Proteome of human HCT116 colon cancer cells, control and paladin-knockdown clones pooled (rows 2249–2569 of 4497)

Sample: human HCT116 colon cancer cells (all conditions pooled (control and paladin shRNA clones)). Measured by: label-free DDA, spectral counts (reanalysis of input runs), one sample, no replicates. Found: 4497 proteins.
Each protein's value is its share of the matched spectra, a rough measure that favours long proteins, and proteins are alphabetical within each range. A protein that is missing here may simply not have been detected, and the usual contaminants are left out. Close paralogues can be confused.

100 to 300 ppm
gene	name
ARF5	ADP-ribosylation factor 5
ARPC4	Actin-related protein 2/3 complex subunit 4
ATP6V0D1	V-type proton ATPase subunit d 1
ATXN2	Ataxin-2
CCDC124	Coiled-coil domain-containing protein 124
CHMP5	Charged multivesicular body protein 5
COX15	Heme A synthase COX15
COX20	Cytochrome c oxidase assembly protein COX20, mitochondrial
CTDP1	RNA polymerase II subunit A C-terminal domain phosphatase
DDX55	ATP-dependent RNA helicase DDX55
DIDO1	Death-inducer obliterator 1
EDRF1	Erythroid differentiation-related factor 1
ERAL1	GTPase Era, mitochondrial
F11R	Junctional adhesion molecule A
FKBP8	Peptidyl-prolyl cis-trans isomerase FKBP8
GCAT	2-amino-3-ketobutyrate coenzyme A ligase, mitochondrial
GOPC	Golgi-associated PDZ and coiled-coil motif-containing protein
GPHN	Gephyrin
GTPBP10	GTP-binding protein 10
HERC2	E3 ubiquitin-protein ligase HERC2
HSDL1	Inactive hydroxysteroid dehydrogenase-like protein 1
HYPK	Huntingtin-interacting protein K
KPNA1	Importin subunit alpha-5
LAMTOR1	Ragulator complex protein LAMTOR1
MARCHF5	E3 ubiquitin-protein ligase MARCHF5
MVD	Diphosphomevalonate decarboxylase
NAGK	N-acetyl-D-glucosamine kinase
NRAS	GTPase NRas
OXSM	3-oxoacyl-[acyl-carrier-protein] synthase, mitochondrial
PAIP2	Polyadenylate-binding protein-interacting protein 2
PELO	Protein pelota homolog
PM20D2	Xaa-Arg dipeptidase
POFUT1	GDP-fucose protein O-fucosyltransferase 1
POGLUT3	Protein O-glucosyltransferase 3
POMP	Proteasome maturation protein
PPP1CC	Serine/threonine-protein phosphatase PP1-gamma catalytic subunit
PPP2R5E	Serine/threonine-protein phosphatase 2A 56 kDa regulatory subunit epsilon isoform
PTBP3	Polypyrimidine tract-binding protein 3
RAB34	Ras-related protein Rab-34
S100A11	Protein S100-A11
SAP18	Histone deacetylase complex subunit SAP18
SDAD1	Protein SDA1 homolog
SEC11A	Signal peptidase complex catalytic subunit SEC11A
SNRPB2	U2 small nuclear ribonucleoprotein B''
SREK1	Splicing regulatory glutamine/lysine-rich protein 1
TACC3	Transforming acidic coiled-coil-containing protein 3
TACO1	Translational activator of cytochrome c oxidase 1
TNIK	TRAF2 and NCK-interacting protein kinase
UAP1	UDP-N-acetylhexosamine pyrophosphorylase
UQCRH	Cytochrome b-c1 complex subunit 6, mitochondrial
VAV2	Guanine nucleotide exchange factor VAV2

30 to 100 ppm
gene_name	description
ACYP1	Acylphosphatase
ADD1	Alpha-adducin
AGK	Acylglycerol kinase, mitochondrial
AIFM2	Ferroptosis suppressor protein 1
ALG1	Chitobiosyldiphosphodolichol beta-mannosyltransferase
AMPD2	AMP deaminase 2
ANAPC5	Anaphase-promoting complex subunit 5
ANKMY2	Ankyrin repeat and MYND domain-containing protein 2
ANLN	Anillin
AP1M2	AP-1 complex subunit mu-2
APP	Gamma-secretase C-terminal fragment 59
ARL2BP	ADP-ribosylation factor-like protein 2-binding protein
ARL3	ADP-ribosylation factor-like protein 3
ARMC10	Armadillo repeat-containing protein 10
ARPC1A	Actin-related protein 2/3 complex subunit 1A
ARPC5L	Actin-related protein 2/3 complex subunit 5-like protein
ATG3	Ubiquitin-like-conjugating enzyme ATG3
ATL3	Atlastin-3
ATP2C1	Calcium-transporting ATPase type 2C member 1
ATP5J2-PTCD1	Pentatricopeptide repeat-containing protein 1, mitochondrial
BAZ2A	Bromodomain adjacent to zinc finger domain protein 2A
BOLA2	BolA-like protein 2
BTF3L4	Transcription factor BTF3 homolog 4
BUB1B	Mitotic checkpoint serine/threonine-protein kinase BUB1 beta
C11orf54	Ester hydrolase C11orf54
C1orf57	Cancer-related nucleoside-triphosphatase
C8orf33	UPF0488 protein C8orf33
CADM4	Cell adhesion molecule 4
CCNB1	G2/mitotic-specific cyclin-B1
CD276	CD276 antigen
CD59	CD59 glycoprotein
CDC40	Pre-mRNA-processing factor 17
CDC73	Parafibromin
CDH3	Cadherin-3
CDK9	Cyclin-dependent kinase 9
CERS2	Ceramide synthase 2
CETN2	Centrin-2
CFL2	Cofilin-2
CHCHD6	Coiled-coil-helix-coiled-coil-helix domain-containing protein 6, mitochondrial
CHTOP	Chromatin target of PRMT1 protein
CISD2	CDGSH iron-sulfur domain-containing protein 2
CLASP1	CLIP-associating protein 1
CLIP1	CAP-Gly domain-containing linker protein 1
CMSS1	Protein CMSS1
COA7	Cytochrome c oxidase assembly factor 7
COG2	Conserved oligomeric Golgi complex subunit 2
COQ9	Ubiquinone biosynthesis protein COQ9, mitochondrial
CTCF	Transcriptional repressor CTCF
DCK	Deoxycytidine kinase
DCP1A	mRNA-decapping enzyme 1A
DERL1	Derlin-1
DHCR7	7-dehydrocholesterol reductase
DHFR	Dihydrofolate reductase
DHX40	Probable ATP-dependent RNA helicase DHX40
DHX57	Putative ATP-dependent RNA helicase DHX57
DNAJB6	DnaJ homolog subfamily B member 6
DRAP1	Dr1-associated corepressor
DUSP12	Dual specificity protein phosphatase 12
EBP	3-beta-hydroxysteroid-Delta(8),Delta(7)-isomerase
ECE1	Endothelin-converting enzyme 1
EPS8L2	Epidermal growth factor receptor kinase substrate 8-like protein 2
ETHE1	Persulfide dioxygenase ETHE1, mitochondrial
EZH2	Histone-lysine N-methyltransferase EZH2
FAF1	FAS-associated factor 1
FAHD2A	Oxaloacetate tautomerase FAHD2A, mitochondrial
FAM114A2	Protein FAM114A2
FAM136A	Protein FAM136A
FAM91A1	Protein FAM91A1
FBXO22	F-box only protein 22
FKBP15	FK506-binding protein 15
GAN	Gigaxonin
GHITM	Growth hormone-inducible transmembrane protein
GLB1	Beta-galactosidase
GLRX5	Glutaredoxin-related protein 5, mitochondrial
GLUL	Glutamine synthetase
GMPPB	Mannose-1-phosphate guanylyltransferase catalytic subunit beta
GMPR2	GMP reductase
GNAI1	Guanine nucleotide-binding protein G(i) subunit alpha-1
GNE	N-acetylmannosamine kinase
GNPDA2	Glucosamine-6-phosphate deaminase 2
GOLGA2	Golgin subfamily A member 2
GOLPH3L	Golgi phosphoprotein 3-like
GON7	EKC/KEOPS complex subunit GON7
GPN1	GPN-loop GTPase 1
GTF2E2	Transcription initiation factor IIE subunit beta
GTF3C5	General transcription factor 3C polypeptide 5
GYG1	Glycogenin-1
HAGH	Hydroxyacylglutathione hydrolase, mitochondrial
HEBP2	Heme-binding protein 2
HIBADH	3-hydroxyisobutyrate dehydrogenase, mitochondrial
HMGN1	Non-histone chromosomal protein HMG-14
HMOX1	Heme oxygenase 1
HSP90AB4P	Putative heat shock protein HSP 90-beta 4
HSPA2	Heat shock-related 70 kDa protein 2
IAH1	Isoamyl acetate-hydrolyzing esterase 1 homolog
IFT25	Intraflagellar transport protein 25 homolog
INTS1	Integrator complex subunit 1
IWS1	Protein IWS1 homolog
KGD4	Alpha-ketoglutarate dehydrogenase component 4
L2HGDH	L-2-hydroxyglutarate dehydrogenase, mitochondrial
LAD1	Ladinin-1
LAMP1	Lysosome-associated membrane glycoprotein 1
LEMD2	LEM domain-containing protein 2
LLGL2	Lethal(2) giant larvae protein homolog 2
LRRC1	Leucine-rich repeat-containing protein 1
LSM14A	Protein LSM14 homolog A
LSM4	U6 snRNA-associated Sm-like protein LSm4
LSM7	U6 snRNA-associated Sm-like protein LSm7
LYPLAL1	Lysophospholipase-like protein 1
M6PR	Cation-dependent mannose-6-phosphate receptor
MACROD1	ADP-ribose glycohydrolase MACROD1
MAD2L1	Mitotic spindle assembly checkpoint protein MAD2A
MAP1B	Microtubule-associated protein 1B
MAPK14	Mitogen-activated protein kinase 14
MAPRE2	Microtubule-associated protein RP/EB family member 2
MBD3	Methyl-CpG-binding domain protein 3
MBNL1	Muscleblind-like protein 1
MBOAT7	Membrane-bound acylglycerophosphatidylinositol O-acyltransferase MBOAT7
MCU	Calcium uniporter protein, mitochondrial
METTL15	12S rRNA N(4)-cytidine methyltransferase METTL15
MFN2	Mitofusin-2
MINPP1	Multiple inositol polyphosphate phosphatase 1
MIPEP	Mitochondrial intermediate peptidase
MISP	Mitotic interactor and substrate of PLK1
MOB4	MOB-like protein phocein
MOCS3	Adenylyltransferase and sulfurtransferase MOCS3
MRPL14	Large ribosomal subunit protein uL14m
MRPL16	Large ribosomal subunit protein uL16m
MRPL2	Large ribosomal subunit protein uL2m
MRPL22	Large ribosomal subunit protein uL22m
MRPL27	39S ribosomal protein L27, mitochondrial
MRPL40	39S ribosomal protein L40, mitochondrial
MRPL49	Large ribosomal subunit protein mL49
MRPL50	Large ribosomal subunit protein mL50
MRPL55	Large ribosomal subunit protein mL55
MRPS18B	Small ribosomal subunit protein mS40
MRPS25	Small ribosomal subunit protein mS25
MRPS5	Small ribosomal subunit protein uS5m
MRPS6	Small ribosomal subunit protein bS6m
MRTFB	Myocardin-related transcription factor B
MT-ND5	NADH-ubiquinone oxidoreductase chain 5
NAPRT	Nicotinate phosphoribosyltransferase
NCAPD3	Condensin-2 complex subunit D3
NCEH1	Arylacetamide deacetylase-like 1
NCOA5	Nuclear receptor coactivator 5
NDC1	Nucleoporin NDC1
NDUFA13	NADH dehydrogenase [ubiquinone] 1 alpha subcomplex subunit 13
NDUFA8	NADH dehydrogenase [ubiquinone] 1 alpha subcomplex subunit 8
NDUFS7	NADH dehydrogenase [ubiquinone] iron-sulfur protein 7, mitochondrial
NFIC	Nuclear factor 1 C-type
NFU1	NFU1 iron-sulfur cluster scaffold homolog, mitochondrial
NIT1	Deaminated glutathione amidase
NKRF	NF-kappa-B-repressing factor
NOL10	Nucleolar protein 10
NOL3	Nucleolar protein 3
NOP10	H/ACA ribonucleoprotein complex subunit 3
NPTN	Neuroplastin
NSA2	Ribosome biogenesis protein NSA2 homolog
NSUN5	28S rRNA (cytosine-C(5))-methyltransferase
NUB1	NEDD8 ultimate buster 1
NUDCD2	NudC domain-containing protein 2
NUDCD3	NudC domain-containing protein 3
NUDT2	Bis(5'-nucleosyl)-tetraphosphatase [asymmetrical]
NUDT4	Diphosphoinositol polyphosphate phosphohydrolase 2
NUDT9	ADP-ribose pyrophosphatase, mitochondrial
OAS3	2'-5'-oligoadenylate synthase 3
OSBPL11	Oxysterol-binding protein-related protein 11
P3H1	Prolyl 3-hydroxylase 1
PAPSS2	Sulfate adenylyltransferase
PARP4	Protein mono-ADP-ribosyltransferase PARP4
PCYT1A	Choline-phosphate cytidylyltransferase A
PCYT2	Ethanolamine-phosphate cytidylyltransferase
PDCD10	Programmed cell death protein 10
PDCD2L	Programmed cell death protein 2-like
PFDN4	Prefoldin subunit 4
PHC2	Polyhomeotic-like protein 2
PHF3	PHD finger protein 3
PHLDB2	Pleckstrin homology-like domain family B member 2
PIN1	Peptidyl-prolyl cis-trans isomerase NIMA-interacting 1
PINX1	PIN2/TERF1-interacting telomerase inhibitor 1
PLCG1	1-phosphatidylinositol 4,5-bisphosphate phosphodiesterase gamma-1
PLD3	5'-3' exonuclease PLD3
PLK1	Serine/threonine-protein kinase PLK1
PMVK	Phosphomevalonate kinase
POLR2J	DNA-directed RNA polymerase II subunit RPB11-a
PPIE	Peptidyl-prolyl cis-trans isomerase E
PPIH	Peptidyl-prolyl cis-trans isomerase H
PPIL1	Peptidyl-prolyl cis-trans isomerase-like 1
PPP1R10	Serine/threonine-protein phosphatase 1 regulatory subunit 10
PRKAA1	5'-AMP-activated protein kinase catalytic subunit alpha-1
PRKAG1	5'-AMP-activated protein kinase subunit gamma-1
PSME3IP1	PSME3-interacting protein
PSPH	Phosphoserine phosphatase
PTDSS1	Phosphatidylserine synthase 1
PTER	N-acetyltaurine hydrolase
PTPN2	Tyrosine-protein phosphatase non-receptor type 2
PTPN6	Tyrosine-protein phosphatase non-receptor type 6
PVR	Poliovirus receptor
PWP1	Periodic tryptophan protein 1 homolog
RAB13	Ras-related protein Rab-13
RABL6	Rab-like protein 6
RALB	Ras-related protein Ral-B
RAP2B	Ras-related protein Rap-2b
RBBP5	Retinoblastoma-binding protein 5
RBBP6	E3 ubiquitin-protein ligase RBBP6
RBFOX2	RNA binding protein fox-1 homolog 2
RCOR1	REST corepressor 1
RER1	Protein RER1
RGS10	Regulator of G-protein signaling 10
RIN1	Ras and Rab interactor 1
RIOK1	Serine/threonine-protein kinase RIO1
RMDN3	Regulator of microtubule dynamics protein 3
ROCK2	Rho-associated protein kinase 2
RPL31	60S ribosomal protein L31
RPS6KA1	Ribosomal protein S6 kinase alpha-1
RPS6KA3	Ribosomal protein S6 kinase alpha-3
RPTOR	Regulatory-associated protein of mTOR
SBDS	Ribosome maturation protein SBDS
SCARB2	Lysosome membrane protein 2
SDSL	Serine dehydratase-like
SEC16A	Protein transport protein Sec16A
SEC63	Translocation protein SEC63 homolog
SEPTIN10	Septin-10
SH3BGRL	Adapter SH3BGRL
SH3KBP1	SH3 domain-containing kinase-binding protein 1
SLBP	Histone RNA hairpin-binding protein
SLC25A12	Electrogenic aspartate/glutamate antiporter SLC25A12, mitochondrial
SLC25A22	Mitochondrial glutamate carrier 1
SLC39A14	Metal cation symporter ZIP14
SMAD4	Mothers against decapentaplegic homolog 4
SMAP	Small acidic protein
SMARCA1	SWI/SNF-related matrix-associated actin-dependent regulator of chromatin subfamily A member 1
SMARCD2	SWI/SNF-related matrix-associated actin-dependent regulator of chromatin subfamily D member 2
SNAP23	Synaptosomal-associated protein 23
SNCG	Gamma-synuclein
SNRPF	Small nuclear ribonucleoprotein F
SNTB2	Beta-2-syntrophin
SNX4	Sorting nexin-4
SOD2	Superoxide dismutase [Mn], mitochondrial
SPINT1	Kunitz-type protease inhibitor 1
SRP19	Signal recognition particle 19 kDa protein
SRP9	Signal recognition particle 9 kDa protein
SRSF3	Serine/arginine-rich splicing factor 3
TATDN1	Deoxyribonuclease TATDN1
TBCB	Tubulin-folding cofactor B
TJP2	Tight junction protein 2
TM9SF3	Transmembrane 9 superfamily member 3
TMA16	Translation machinery-associated protein 16
TMEM209	Transmembrane protein 209
TMEM33	Transmembrane protein 33
TMEM70	Transmembrane protein 70, mitochondrial
TOX4	TOX high mobility group box family member 4
TRA2A	Transformer-2 protein homolog alpha
TRIM47	E3 ubiquitin-protein ligase TRIM47
TRUB1	Pseudouridylate synthase TRUB1
UFM1	Ubiquitin-fold modifier 1
URB2	Unhealthy ribosome biogenesis protein 2 homolog
VPS26B	Vacuolar protein sorting-associated protein 26B
VWA8	von Willebrand factor A domain-containing protein 8
WDR26	WD repeat-containing protein 26
WDR33	pre-mRNA 3' end processing protein WDR33
WLS	Protein wntless homolog
WTAP	Pre-mRNA-splicing regulator WTAP
XRCC1	DNA repair protein XRCC1
XRCC4	DNA repair protein XRCC4
YTHDC2	3'-5' RNA helicase YTHDC2
ZC3H18	Zinc finger CCCH domain-containing protein 18
ZC3HAV1L	Zinc finger CCCH-type antiviral protein 1-like
ZFAND1	AN1-type zinc finger protein 1
ZNF638	Zinc finger protein 638